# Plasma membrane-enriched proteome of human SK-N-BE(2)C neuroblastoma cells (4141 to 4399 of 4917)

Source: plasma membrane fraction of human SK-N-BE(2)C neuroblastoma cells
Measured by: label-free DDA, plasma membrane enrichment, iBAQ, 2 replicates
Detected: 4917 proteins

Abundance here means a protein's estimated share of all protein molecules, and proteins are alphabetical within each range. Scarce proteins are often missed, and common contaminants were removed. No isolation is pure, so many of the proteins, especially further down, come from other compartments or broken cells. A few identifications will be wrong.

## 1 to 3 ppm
{"Gene": "ACOX3", "Protein name": "Peroxisomal acyl-coenzyme A oxidase 3", "Known location": "peroxisome"}
{"Gene": "ACTR1B", "Protein name": "Beta-centractin", "Known location": "cytoplasm and cytoskeleton"}
{"Gene": "ADAM12", "Protein name": "Disintegrin and metalloproteinase domain-containing protein 12", "Known location": "cell membrane and secreted"}
{"Gene": "AKAP5", "Protein name": "A-kinase anchor protein 5", "Known location": "postsynaptic recycling endosome membrane and cell projection"}
{"Gene": "AKT1", "Protein name": "RAC-alpha serine/threonine-protein kinase", "Known location": "cytoplasm and nucleus"}
{"Gene": "AKT1S1", "Protein name": "Proline-rich AKT1 substrate 1", "Known location": "cytoplasm and cytosol"}
{"Gene": "AKT3", "Protein name": "RAC-gamma serine/threonine-protein kinase", "Known location": "nucleus and cytoplasm"}
{"Gene": "ALDH1L2", "Protein name": "Mitochondrial 10-formyltetrahydrofolate dehydrogenase", "Known location": "mitochondrion"}
{"Gene": "ALKBH2", "Protein name": "DNA oxidative demethylase ALKBH2", "Known location": "nucleus and nucleolus"}
{"Gene": "ALS2CL", "Protein name": "ALS2 C-terminal-like protein", "Known location": "cytoplasm"}
{"Gene": "ANK3", "Protein name": "Ankyrin-3", "Known location": "cytoplasm and cytoskeleton"}
{"Gene": "ANKHD1", "Protein name": "Ankyrin repeat and KH domain-containing protein 1", "Known location": "cytoplasm"}
{"Gene": "APC", "Protein name": "Adenomatous polyposis coli protein", "Known location": "cell junction and adherens junction"}
{"Gene": "APPL1", "Protein name": "DCC-interacting protein 13-alpha", "Known location": "early endosome membrane and nucleus"}
{"Gene": "ARAF", "Protein name": "Serine/threonine-protein kinase A-Raf", "Known location": ""}
{"Gene": "ARHGAP35", "Protein name": "Rho GTPase-activating protein 35", "Known location": "cytoplasm and cytoskeleton"}
{"Gene": "ARHGEF12", "Protein name": "Rho guanine nucleotide exchange factor 12", "Known location": "cytoplasm and membrane"}
{"Gene": "ARIH1", "Protein name": "E3 ubiquitin-protein ligase ARIH1", "Known location": "cytoplasm and nucleus"}
{"Gene": "ARRDC3", "Protein name": "Arrestin domain-containing protein 3", "Known location": "cytoplasm and cell membrane"}
{"Gene": "ATF6B", "Protein name": "Cyclic AMP-dependent transcription factor ATF-6 beta", "Known location": "endoplasmic reticulum and nucleus"}
{"Gene": "ATG7", "Protein name": "Ubiquitin-like modifier-activating enzyme ATG7", "Known location": "cytoplasm and preautophagosomal structure"}
{"Gene": "ATP9A", "Protein name": "Probable phospholipid-transporting ATPase IIA", "Known location": "early endosome membrane and recycling endosome membrane"}
{"Gene": "AURKB", "Protein name": "Aurora kinase B", "Known location": "nucleus and chromosome"}
{"Gene": "B4GALNT1", "Protein name": "Beta-1,4 N-acetylgalactosaminyltransferase 1", "Known location": "Golgi"}
{"Gene": "BCAT2", "Protein name": "Branched-chain-amino-acid aminotransferase, mitochondrial", "Known location": "mitochondrion"}
{"Gene": "BICD2", "Protein name": "Protein bicaudal D homolog 2", "Known location": "Golgi and cytoplasm"}
{"Gene": "BIRC6", "Protein name": "Dual E2 ubiquitin-conjugating enzyme/E3 ubiquitin-protein ligase BIRC6", "Known location": "Golgi and endosome"}
{"Gene": "BMPR1B", "Protein name": "Bone morphogenetic protein receptor type-1B", "Known location": "cell membrane"}
{"Gene": "BROX", "Protein name": "BRO1 domain-containing protein BROX", "Known location": "nucleus"}
{"Gene": "BTN3A3", "Protein name": "Butyrophilin subfamily 3 member A3", "Known location": "cell membrane"}
{"Gene": "CABLES1", "Protein name": "CDK5 and ABL1 enzyme substrate 1", "Known location": "nucleus and cytoplasm"}
{"Gene": "CARMIL1", "Protein name": "F-actin-uncapping protein LRRC16A", "Known location": "cytoplasm and cytoskeleton"}
{"Gene": "CASP3", "Protein name": "Caspase-3", "Known location": "cytoplasm"}
{"Gene": "CBARP", "Protein name": "Voltage-dependent calcium channel beta subunit-associated regulatory protein", "Known location": "cytoplasmic vesicle and secretory vesicle"}
{"Gene": "CCPG1", "Protein name": "Cell cycle progression protein 1", "Known location": "cytoplasmic granule membrane"}
{"Gene": "CD109", "Protein name": "CD109 antigen", "Known location": "cell membrane"}
{"Gene": "CDC23", "Protein name": "Cell division cycle protein 23 homolog", "Known location": ""}
{"Gene": "CDK5RAP1", "Protein name": "Mitochondrial tRNA methylthiotransferase CDK5RAP1", "Known location": "mitochondrion"}
{"Gene": "CEMIP2", "Protein name": "Cell surface hyaluronidase CEMIP2", "Known location": "cell membrane"}
{"Gene": "CENPH", "Protein name": "Centromere protein H", "Known location": "nucleus and chromosome"}
{"Gene": "CHST2", "Protein name": "Carbohydrate sulfotransferase 2", "Known location": "Golgi"}
{"Gene": "CHUK", "Protein name": "Inhibitor of nuclear factor kappa-B kinase subunit alpha", "Known location": "cytoplasm and nucleus"}
{"Gene": "CKAP2", "Protein name": "Cytoskeleton-associated protein 2", "Known location": "cytoplasm and cytoskeleton"}
{"Gene": "CLSTN1", "Protein name": "Calsyntenin-1", "Known location": "postsynaptic cell membrane and endoplasmic reticulum"}
{"Gene": "CNKSR3/CNK3/IPCEF1", "Protein name": "Connector enhancer of kinase suppressor of ras 3", "Known location": "cytoplasm and apical cell membrane"}
{"Gene": "CNN2", "Protein name": "Calponin-2", "Known location": ""}
{"Gene": "COG2", "Protein name": "Conserved oligomeric Golgi complex subunit 2", "Known location": "Golgi"}
{"Gene": "COL22A1", "Protein name": "Collagen alpha-1(XXII) chain", "Known location": "secreted and extracellular space"}
{"Gene": "COQ5", "Protein name": "2-methoxy-6-polyprenyl-1,4-benzoquinol methylase, mitochondrial", "Known location": "mitochondrion"}
{"Gene": "CPSF4", "Protein name": "Cleavage and polyadenylation specificity factor subunit 4", "Known location": "nucleus"}
{"Gene": "CPT2", "Protein name": "Carnitine O-palmitoyltransferase 2, mitochondrial", "Known location": "mitochondrion"}
{"Gene": "CUL4B", "Protein name": "Cullin-4B", "Known location": "cytoplasm and nucleus"}
{"Gene": "DCLK1", "Protein name": "Serine/threonine-protein kinase DCLK1", "Known location": ""}
{"Gene": "DDX20", "Protein name": "Probable ATP-dependent RNA helicase DDX20", "Known location": "cytoplasm and nucleus"}
{"Gene": "DENND6A", "Protein name": "Protein DENND6A", "Known location": "recycling endosome and cytoplasm"}
{"Gene": "DGKH", "Protein name": "Diacylglycerol kinase eta", "Known location": "cytoplasm and cell membrane"}
{"Gene": "DHRS13", "Protein name": "Dehydrogenase/reductase SDR family member 13", "Known location": "secreted"}
{"Gene": "DHX38", "Protein name": "Pre-mRNA-splicing factor ATP-dependent RNA helicase PRP16", "Known location": "nucleus"}
{"Gene": "DHX57", "Protein name": "Putative ATP-dependent RNA helicase DHX57", "Known location": ""}
{"Gene": "DLG3", "Protein name": "Disks large homolog 3", "Known location": ""}
{"Gene": "DOCK1", "Protein name": "Dedicator of cytokinesis protein 1", "Known location": "cytoplasm and membrane"}
{"Gene": "DOCK4", "Protein name": "Dedicator of cytokinesis protein 4", "Known location": "cell membrane and cell projection"}
{"Gene": "DYRK1A", "Protein name": "Dual specificity tyrosine-phosphorylation-regulated kinase 1A", "Known location": "nucleus"}
{"Gene": "EARS2", "Protein name": "Nondiscriminating glutamyl-tRNA synthetase EARS2, mitochondrial", "Known location": "mitochondrion"}
{"Gene": "ELP1", "Protein name": "Elongator complex protein 1", "Known location": "cytoplasm and nucleus"}
{"Gene": "EPHA7", "Protein name": "Ephrin type-A receptor 7", "Known location": "cell membrane"}
{"Gene": "EPHX2", "Protein name": "Bifunctional epoxide hydrolase 2", "Known location": "cytoplasm and peroxisome"}
{"Gene": "EXOC7", "Protein name": "Exocyst complex component 7", "Known location": "cytoplasm and cytosol"}
{"Gene": "FASTKD5", "Protein name": "FAST kinase domain-containing protein 5, mitochondrial", "Known location": "mitochondrion"}
{"Gene": "FBXO21", "Protein name": "F-box only protein 21", "Known location": ""}
{"Gene": "FHL2", "Protein name": "Four and a half LIM domains protein 2", "Known location": "cytoplasm and nucleus"}
{"Gene": "FIP1L1", "Protein name": "Pre-mRNA 3'-end-processing factor FIP1", "Known location": "nucleus"}
{"Gene": "FLRT3", "Protein name": "Leucine-rich repeat transmembrane protein FLRT3", "Known location": "cell membrane and presynaptic cell membrane"}
{"Gene": "FOXRED2", "Protein name": "FAD-dependent oxidoreductase domain-containing protein 2", "Known location": "endoplasmic reticulum"}
{"Gene": "FRMD8", "Protein name": "FERM domain-containing protein 8", "Known location": "cytoplasm and cytosol"}
{"Gene": "FTO", "Protein name": "Alpha-ketoglutarate-dependent dioxygenase FTO", "Known location": "nucleus and cytoplasm"}
{"Gene": "FXR2", "Protein name": "RNA-binding protein FXR2", "Known location": "cytoplasm and cytoplasmic ribonucleoprotein granule"}
{"Gene": "GCFC2", "Protein name": "Intron Large complex component GCFC2", "Known location": "nucleus and nucleoplasm"}
{"Gene": "GLMN", "Protein name": "Glomulin", "Known location": ""}
{"Gene": "GMPPB", "Protein name": "Mannose-1-phosphate guanylyltransferase catalytic subunit beta", "Known location": "cytoplasm"}
{"Gene": "GPATCH4", "Protein name": "G patch domain-containing protein 4", "Known location": ""}
{"Gene": "GPC3", "Protein name": "Glypican-3", "Known location": "cell membrane"}
{"Gene": "GPR158", "Protein name": "Metabotropic glycine receptor", "Known location": "cell membrane and postsynaptic cell membrane"}
{"Gene": "GPSM1", "Protein name": "G-protein-signaling modulator 1", "Known location": "cytoplasm and cytosol"}
{"Gene": "GRK5", "Protein name": "G protein-coupled receptor kinase 5", "Known location": "cytoplasm and nucleus"}
{"Gene": "GTF2H2/GTF2H2C", "Protein name": "General transcription factor IIH subunit 2", "Known location": "nucleus"}
{"Gene": "GTF3C5", "Protein name": "General transcription factor 3C polypeptide 5", "Known location": "nucleus"}
{"Gene": "HABP4", "Protein name": "Intracellular hyaluronan-binding protein 4", "Known location": "nucleus and cytoplasm"}
{"Gene": "HEATR6", "Protein name": "HEAT repeat-containing protein 6", "Known location": ""}
{"Gene": "HECTD1", "Protein name": "E3 ubiquitin-protein ligase HECTD1", "Known location": ""}
{"Gene": "HELLS", "Protein name": "Lymphoid-specific helicase", "Known location": "nucleus"}
{"Gene": "HERC4", "Protein name": "Probable E3 ubiquitin-protein ligase HERC4", "Known location": "cytoplasm and cytosol"}
{"Gene": "HLTF", "Protein name": "Helicase-like transcription factor", "Known location": "cytoplasm and nucleus"}
{"Gene": "IDH3B", "Protein name": "Isocitrate dehydrogenase [NAD] subunit beta, mitochondrial", "Known location": "mitochondrion"}
{"Gene": "IGDCC4", "Protein name": "Immunoglobulin superfamily DCC subclass member 4", "Known location": "cell membrane"}
{"Gene": "INPP5K", "Protein name": "Inositol polyphosphate 5-phosphatase K", "Known location": "endoplasmic reticulum and cytoplasm"}
{"Gene": "INTS15", "Protein name": "Integrator complex subunit 15", "Known location": "nucleus and chromosome"}
{"Gene": "KIN", "Protein name": "DNA/RNA-binding protein KIN17", "Known location": "nucleus and cytoplasm"}
{"Gene": "KRIT1", "Protein name": "Krev interaction trapped protein 1", "Known location": "cytoplasm and cytoskeleton"}
{"Gene": "KYAT3", "Protein name": "Kynurenine--oxoglutarate transaminase 3", "Known location": ""}
{"Gene": "LNX2", "Protein name": "Ligand of Numb protein X 2", "Known location": ""}
{"Gene": "LRRFIP1", "Protein name": "Leucine-rich repeat flightless-interacting protein 1", "Known location": "nucleus and cytoplasm"}
{"Gene": "MAP2K6", "Protein name": "Dual specificity mitogen-activated protein kinase kinase 6", "Known location": "nucleus and cytoplasm"}
{"Gene": "MCF2L", "Protein name": "Guanine nucleotide exchange factor DBS", "Known location": "cytoplasm and cell membrane"}
{"Gene": "MEGF8", "Protein name": "Multiple epidermal growth factor-like domains protein 8", "Known location": "membrane"}
{"Gene": "MIGA1", "Protein name": "Mitoguardin 1", "Known location": "mitochondrion"}
{"Gene": "MIOS", "Protein name": "GATOR2 complex protein MIOS", "Known location": "lysosome"}
{"Gene": "MLH1", "Protein name": "DNA mismatch repair protein Mlh1", "Known location": "nucleus and chromosome"}
{"Gene": "MMP16", "Protein name": "Matrix metalloproteinase-16", "Known location": "cell membrane and secreted"}
{"Gene": "MMTAG2", "Protein name": "Multiple myeloma tumor-associated protein 2", "Known location": ""}
{"Gene": "MON1B", "Protein name": "Vacuolar fusion protein MON1 homolog B", "Known location": ""}
{"Gene": "MSH2", "Protein name": "DNA mismatch repair protein Msh2", "Known location": "nucleus and chromosome"}
{"Gene": "MSH6", "Protein name": "DNA mismatch repair protein Msh6", "Known location": "nucleus and chromosome"}
{"Gene": "MSTO1", "Protein name": "Protein misato homolog 1", "Known location": "mitochondrion and cytoplasm"}
{"Gene": "MTMR2", "Protein name": "Phosphatidylinositol-3,5-bisphosphate 3-phosphatase MTMR2", "Known location": "cytoplasm and early endosome membrane"}
{"Gene": "MTMR9", "Protein name": "Myotubularin-related protein 9", "Known location": "cytoplasm and cell projection"}
{"Gene": "MTNAP1", "Protein name": "Mitochondrial nucleoid-associated protein 1", "Known location": "mitochondrion"}
{"Gene": "MTSS1", "Protein name": "Protein MTSS 1", "Known location": "cytoplasm and cytoskeleton"}
{"Gene": "MYD88", "Protein name": "Myeloid differentiation primary response protein MyD88", "Known location": "cytoplasm and nucleus"}
{"Gene": "MYO18A", "Protein name": "Unconventional myosin-XVIIIa", "Known location": "Golgi and cytoplasm"}
{"Gene": "MYO5A", "Protein name": "Unconventional myosin-Va", "Known location": ""}
{"Gene": "NAE1", "Protein name": "NEDD8-activating enzyme E1 regulatory subunit", "Known location": "cell membrane"}
{"Gene": "NAPEPLD", "Protein name": "N-acyl-phosphatidylethanolamine-hydrolyzing phospholipase D", "Known location": "Golgi and early endosome membrane"}
{"Gene": "NAV1", "Protein name": "Neuron navigator 1", "Known location": "cytoplasm and cytoskeleton"}
{"Gene": "NCAPH2", "Protein name": "Condensin-2 complex subunit H2", "Known location": "nucleus and chromosome"}
{"Gene": "NEDD4L", "Protein name": "E3 ubiquitin-protein ligase NEDD4-like", "Known location": "cytoplasm and Golgi"}
{"Gene": "NEK9", "Protein name": "Serine/threonine-protein kinase Nek9", "Known location": "cytoplasm and nucleus"}
{"Gene": "NFKB1", "Protein name": "Nuclear factor NF-kappa-B p105 subunit", "Known location": "cytoplasm and nucleus"}
{"Gene": "NIT1", "Protein name": "Deaminated glutathione amidase", "Known location": "mitochondrion and cytoplasm"}
{"Gene": "NLE1", "Protein name": "Notchless protein homolog 1", "Known location": "nucleus and nucleolus"}
{"Gene": "NOB1", "Protein name": "RNA-binding protein NOB1", "Known location": "nucleus"}
{"Gene": "NUDT19", "Protein name": "Acyl-coenzyme A diphosphatase NUDT19", "Known location": "peroxisome"}
{"Gene": "NUP98", "Protein name": "Nuclear pore complex protein Nup98-Nup96", "Known location": "nucleus and nuclear pore complex"}
{"Gene": "OCRL", "Protein name": "Inositol polyphosphate 5-phosphatase OCRL", "Known location": "cytoplasmic vesicle and phagosome membrane"}
{"Gene": "ORC4", "Protein name": "Origin recognition complex subunit 4", "Known location": "nucleus"}
{"Gene": "ORC5", "Protein name": "Origin recognition complex subunit 5", "Known location": "nucleus and chromosome"}
{"Gene": "PAPOLA", "Protein name": "Poly(A) polymerase alpha", "Known location": "cytoplasm and nucleus"}
{"Gene": "PARD3", "Protein name": "Partitioning defective 3 homolog", "Known location": "cytoplasm and endomembrane system"}
{"Gene": "PASK", "Protein name": "PAS domain-containing serine/threonine-protein kinase", "Known location": "cytoplasm and nucleus"}
{"Gene": "PAXBP1", "Protein name": "PAX3- and PAX7-binding protein 1", "Known location": "nucleus"}
{"Gene": "PCID2", "Protein name": "PCI domain-containing protein 2", "Known location": "cytoplasm and nucleus"}
{"Gene": "PCYT2", "Protein name": "Ethanolamine-phosphate cytidylyltransferase", "Known location": ""}
{"Gene": "PDE9A", "Protein name": "High affinity cGMP-specific 3',5'-cyclic phosphodiesterase 9A", "Known location": "cell projection and ruffle membrane"}
{"Gene": "PDK1", "Protein name": "[Pyruvate dehydrogenase (acetyl-transferring)] kinase isozyme 1, mitochondrial", "Known location": "mitochondrion"}
{"Gene": "PDS5B", "Protein name": "Sister chromatid cohesion protein PDS5 homolog B", "Known location": "nucleus"}
{"Gene": "PEX12", "Protein name": "Peroxisome assembly protein 12", "Known location": "peroxisome"}
{"Gene": "PEX5", "Protein name": "Peroxisomal targeting signal 1 receptor", "Known location": "cytoplasm and cytosol"}
{"Gene": "PGAP6", "Protein name": "Post-GPI attachment to proteins factor 6", "Known location": "cell membrane and lysosome"}
{"Gene": "PGM1", "Protein name": "Phosphoglucomutase-1", "Known location": "cytoplasm"}
{"Gene": "PIGN", "Protein name": "GPI ethanolamine phosphate transferase 1", "Known location": "endoplasmic reticulum"}
{"Gene": "PKD2", "Protein name": "Polycystin-2", "Known location": "cell projection and cilium membrane"}
{"Gene": "PLIN2", "Protein name": "Perilipin-2", "Known location": "membrane and lipid droplet"}
{"Gene": "PLPP6", "Protein name": "Polyisoprenoid diphosphate/phosphate phosphohydrolase PLPP6", "Known location": "endoplasmic reticulum and nucleus"}
{"Gene": "PNKP", "Protein name": "Bifunctional polynucleotide phosphatase/kinase", "Known location": "nucleus and chromosome"}
{"Gene": "PNMA2", "Protein name": "Paraneoplastic antigen Ma2", "Known location": "nucleus and nucleolus"}
{"Gene": "POLD1", "Protein name": "DNA polymerase delta catalytic subunit", "Known location": "nucleus"}
{"Gene": "POLD2", "Protein name": "DNA polymerase delta subunit 2", "Known location": "nucleus"}
{"Gene": "POLR2B", "Protein name": "DNA-directed RNA polymerase II subunit RPB2", "Known location": "nucleus"}
{"Gene": "PPP1R10", "Protein name": "Serine/threonine-protein phosphatase 1 regulatory subunit 10", "Known location": "nucleus and chromosome"}
{"Gene": "PPP1R3F", "Protein name": "Protein phosphatase 1 regulatory subunit 3F", "Known location": "membrane"}
{"Gene": "PPP4R1", "Protein name": "Serine/threonine-protein phosphatase 4 regulatory subunit 1", "Known location": ""}
{"Gene": "PREPL", "Protein name": "Prolyl endopeptidase-like", "Known location": "cytoplasm and cytosol"}
{"Gene": "PRIM2", "Protein name": "DNA primase large subunit", "Known location": ""}
{"Gene": "PRMT3", "Protein name": "Protein arginine N-methyltransferase 3", "Known location": "cytoplasm and cytosol"}
{"Gene": "PRPF40A", "Protein name": "Pre-mRNA-processing factor 40 homolog A", "Known location": "nucleus"}
{"Gene": "PRPS2", "Protein name": "Ribose-phosphate pyrophosphokinase 2", "Known location": ""}
{"Gene": "PRRC2C", "Protein name": "Protein PRRC2C", "Known location": "cytoplasm and stress granule"}
{"Gene": "PRUNE1", "Protein name": "Exopolyphosphatase PRUNE1", "Known location": "cytoplasm and nucleus"}
{"Gene": "PUM1", "Protein name": "Pumilio homolog 1", "Known location": "cytoplasm and p-body"}
{"Gene": "RAB3GAP2", "Protein name": "Rab3 GTPase-activating protein non-catalytic subunit", "Known location": "cytoplasm and endoplasmic reticulum"}
{"Gene": "RABGEF1", "Protein name": "Rab5 GDP/GTP exchange factor", "Known location": "cytoplasm and early endosome"}
{"Gene": "RANBP10", "Protein name": "Ran-binding protein 10", "Known location": "cytoplasm and cytosol"}
{"Gene": "RANBP3", "Protein name": "Ran-binding protein 3", "Known location": "cytoplasm and nucleus"}
{"Gene": "RANBP9", "Protein name": "Ran-binding protein 9", "Known location": "cytoplasm and nucleus"}
{"Gene": "RB1CC1", "Protein name": "RB1-inducible coiled-coil protein 1", "Known location": "nucleus and cytoplasm"}
{"Gene": "RBM47", "Protein name": "RNA-binding protein 47", "Known location": "nucleus and cytoplasm"}
{"Gene": "RELCH", "Protein name": "RAB11-binding protein RELCH", "Known location": "recycling endosome and Golgi"}
{"Gene": "REPS1", "Protein name": "RalBP1-associated Eps domain-containing protein 1", "Known location": "membrane and clathrin-coated pit"}
{"Gene": "RIOK1", "Protein name": "Serine/threonine-protein kinase RIO1", "Known location": "cytoplasm and cytosol"}
{"Gene": "RNF20", "Protein name": "E3 ubiquitin-protein ligase BRE1A", "Known location": "nucleus"}
{"Gene": "RNF214", "Protein name": "RING finger protein 214", "Known location": ""}
{"Gene": "RNF34", "Protein name": "E3 ubiquitin-protein ligase RNF34", "Known location": "cell membrane and endomembrane system"}
{"Gene": "ROBO2", "Protein name": "Roundabout homolog 2", "Known location": "membrane"}
{"Gene": "ROCK2", "Protein name": "Rho-associated protein kinase 2", "Known location": "cytoplasm and cell membrane"}
{"Gene": "RPAP1", "Protein name": "RNA polymerase II-associated protein 1", "Known location": "nucleus"}
{"Gene": "RPH3A", "Protein name": "Rabphilin-3A", "Known location": "cytoplasmic vesicle and secretory vesicle"}
{"Gene": "RPIA", "Protein name": "Ribose-5-phosphate isomerase", "Known location": ""}
{"Gene": "RPTOR", "Protein name": "Regulatory-associated protein of mTOR", "Known location": "lysosome and cytoplasm"}
{"Gene": "RUFY1", "Protein name": "RUN and FYVE domain-containing protein 1", "Known location": "early endosome membrane"}
{"Gene": "RXYLT1", "Protein name": "Ribitol-5-phosphate xylosyltransferase 1", "Known location": "Golgi"}
{"Gene": "SAMHD1", "Protein name": "Deoxynucleoside triphosphate triphosphohydrolase SAMHD1", "Known location": "nucleus and chromosome"}
{"Gene": "SART3", "Protein name": "Spliceosome associated factor 3, U4/U6 recycling protein", "Known location": "nucleus and nucleoplasm"}
{"Gene": "SBDS", "Protein name": "Ribosome maturation protein SBDS", "Known location": "cytoplasm and nucleus"}
{"Gene": "SCLY", "Protein name": "Selenocysteine lyase", "Known location": "cytoplasm and cytosol"}
{"Gene": "SCN3A", "Protein name": "Sodium channel protein type 3 subunit alpha", "Known location": "cell membrane and basal cell membrane"}
{"Gene": "SCN5A", "Protein name": "Sodium channel protein type 5 subunit alpha", "Known location": "cell membrane and cytoplasm"}
{"Gene": "SEMA6A", "Protein name": "Semaphorin-6A", "Known location": "cell membrane"}
{"Gene": "SH2D3C", "Protein name": "SH2 domain-containing protein 3C", "Known location": "cytoplasm and cell membrane"}
{"Gene": "SH3PXD2A", "Protein name": "SH3 and PX domain-containing protein 2A", "Known location": "cytoplasm and cell projection"}
{"Gene": "SLAIN2", "Protein name": "SLAIN motif-containing protein 2", "Known location": "cytoplasm and cytoskeleton"}
{"Gene": "SLC22A5", "Protein name": "Organic cation/carnitine transporter 2", "Known location": "cell membrane and apical cell membrane"}
{"Gene": "SLC29A4", "Protein name": "Equilibrative nucleoside transporter 4", "Known location": "cell membrane and apical cell membrane"}
{"Gene": "SLC44A1", "Protein name": "Choline transporter-like protein 1", "Known location": "cell membrane and mitochondrion"}
{"Gene": "SMARCAD1", "Protein name": "SWI/SNF-related matrix-associated actin-dependent regulator of chromatin subfamily A containing DEAD/H box 1", "Known location": "nucleus and chromosome"}
{"Gene": "SMARCC1", "Protein name": "SWI/SNF complex subunit SMARCC1", "Known location": "nucleus and cytoplasm"}
{"Gene": "SNX17", "Protein name": "Sorting nexin-17", "Known location": "cytoplasm and early endosome"}
{"Gene": "SORCS2", "Protein name": "VPS10 domain-containing receptor SorCS2", "Known location": "cell membrane and cell projection"}
{"Gene": "SPECC1L", "Protein name": "Cytospin-A", "Known location": "cytoplasm and cytoskeleton"}
{"Gene": "STAMBPL1", "Protein name": "AMSH-like protease", "Known location": ""}
{"Gene": "STK4", "Protein name": "Serine/threonine-protein kinase 4", "Known location": "cytoplasm and nucleus"}
{"Gene": "SUPT16H", "Protein name": "FACT complex subunit SPT16", "Known location": "nucleus and chromosome"}
{"Gene": "SVIL", "Protein name": "Supervillin", "Known location": "cell membrane and cytoplasm"}
{"Gene": "SYT7", "Protein name": "Synaptotagmin-7", "Known location": "cell membrane and presynaptic cell membrane"}
{"Gene": "TAF15", "Protein name": "TATA-binding protein-associated factor 2N", "Known location": "nucleus and cytoplasm"}
{"Gene": "TAOK1", "Protein name": "Serine/threonine-protein kinase TAO1", "Known location": "cytoplasm"}
{"Gene": "TAPT1", "Protein name": "Transmembrane anterior posterior transformation protein 1 homolog", "Known location": "cytoplasm and cytoskeleton"}
{"Gene": "TARS2", "Protein name": "Threonine--tRNA ligase, mitochondrial", "Known location": "mitochondrion"}
{"Gene": "TBC1D5", "Protein name": "TBC1 domain family member 5", "Known location": "endosome membrane and cytoplasmic vesicle"}
{"Gene": "TCP11L1", "Protein name": "T-complex protein 11-like protein 1", "Known location": ""}
{"Gene": "TEX2", "Protein name": "Testis-expressed protein 2", "Known location": "endoplasmic reticulum and nucleus"}
{"Gene": "THADA", "Protein name": "tRNA (32-2'-O)-methyltransferase regulator THADA", "Known location": ""}
{"Gene": "THOC5", "Protein name": "THO complex subunit 5", "Known location": "nucleus and cytoplasm"}
{"Gene": "THOC7", "Protein name": "THO complex subunit 7", "Known location": "cytoplasm and nucleus"}
{"Gene": "TIAL1", "Protein name": "Nucleolysin TIAR", "Known location": "nucleus and cytoplasm"}
{"Gene": "TIGAR", "Protein name": "Fructose-2,6-bisphosphatase TIGAR", "Known location": "cytoplasm and nucleus"}
{"Gene": "TMC6", "Protein name": "Transmembrane channel-like protein 6", "Known location": "endoplasmic reticulum and Golgi"}
{"Gene": "TMEM130", "Protein name": "Transmembrane protein 130", "Known location": "Golgi"}
{"Gene": "TMEM131", "Protein name": "Transmembrane protein 131", "Known location": "membrane"}
{"Gene": "TMEM63C", "Protein name": "Osmosensitive cation channel TMEM63C", "Known location": "endoplasmic reticulum and cell membrane"}
{"Gene": "TMF1", "Protein name": "TATA element modulatory factor", "Known location": "cytoplasm and nucleus"}
{"Gene": "TP53I3", "Protein name": "Quinone oxidoreductase PIG3", "Known location": ""}
{"Gene": "TPR", "Protein name": "Nucleoprotein TPR", "Known location": "nucleus and nuclear pore complex"}
{"Gene": "TRIM2", "Protein name": "Tripartite motif-containing protein 2", "Known location": "cytoplasm"}
{"Gene": "TRMT1", "Protein name": "tRNA (guanine(26)-N(2))-dimethyltransferase", "Known location": "mitochondrion and nucleus"}
{"Gene": "TRMT1L", "Protein name": "tRNA (guanine(27)-N(2))-dimethyltransferase", "Known location": "nucleus and nucleolus"}
{"Gene": "TSR1", "Protein name": "Pre-rRNA-processing protein TSR1 homolog", "Known location": "nucleus and nucleolus"}
{"Gene": "TWNK", "Protein name": "Twinkle mtDNA helicase", "Known location": "mitochondrion"}
{"Gene": "TYK2", "Protein name": "Non-receptor tyrosine-protein kinase TYK2", "Known location": ""}
{"Gene": "TYRO3", "Protein name": "Tyrosine-protein kinase receptor TYRO3", "Known location": "cell membrane"}
{"Gene": "UBA3", "Protein name": "NEDD8-activating enzyme E1 catalytic subunit", "Known location": ""}
{"Gene": "UBLCP1", "Protein name": "Ubiquitin-like domain-containing CTD phosphatase 1", "Known location": "nucleus"}
{"Gene": "UBXN6", "Protein name": "UBX domain-containing protein 6", "Known location": "cytoplasm and cytosol"}
{"Gene": "UGGT2", "Protein name": "UDP-glucose:glycoprotein glucosyltransferase 2", "Known location": "endoplasmic reticulum"}
{"Gene": "URI1", "Protein name": "Unconventional prefoldin RPB5 interactor 1", "Known location": "nucleus and cytoplasm"}
{"Gene": "VIP", "Protein name": "VIP peptides", "Known location": "secreted"}
{"Gene": "VPS13A", "Protein name": "Intermembrane lipid transfer protein VPS13A", "Known location": "mitochondrion and endoplasmic reticulum"}
{"Gene": "VPS50", "Protein name": "Syndetin", "Known location": "recycling endosome and membrane"}
{"Gene": "WDR18", "Protein name": "WD repeat-containing protein 18", "Known location": "nucleus and nucleolus"}
{"Gene": "WDR59", "Protein name": "GATOR2 complex protein WDR59", "Known location": "lysosome"}
{"Gene": "WDR74", "Protein name": "WD repeat-containing protein 74", "Known location": "nucleus and nucleolus"}
{"Gene": "WDR81", "Protein name": "WD repeat-containing protein 81", "Known location": "early endosome membrane and late endosome membrane"}
{"Gene": "WDR91", "Protein name": "WD repeat-containing protein 91", "Known location": "early endosome membrane and late endosome membrane"}
{"Gene": "WDTC1", "Protein name": "WD and tetratricopeptide repeats protein 1", "Known location": ""}
{"Gene": "WRAP73", "Protein name": "WD repeat-containing protein WRAP73", "Known location": "cytoplasm and cytoskeleton"}
{"Gene": "WWP2", "Protein name": "NEDD4-like E3 ubiquitin-protein ligase WWP2", "Known location": "nucleus"}
{"Gene": "XPNPEP3", "Protein name": "Xaa-Pro aminopeptidase 3", "Known location": "mitochondrion and cytoplasm"}
{"Gene": "ZC3H8", "Protein name": "Zinc finger CCCH domain-containing protein 8", "Known location": "nucleus"}
{"Gene": "ZDHHC8", "Protein name": "Palmitoyltransferase ZDHHC8", "Known location": "Golgi and mitochondrion"}
{"Gene": "ZNF578/ZNF808", "Protein name": "Zinc finger protein 578", "Known location": "nucleus"}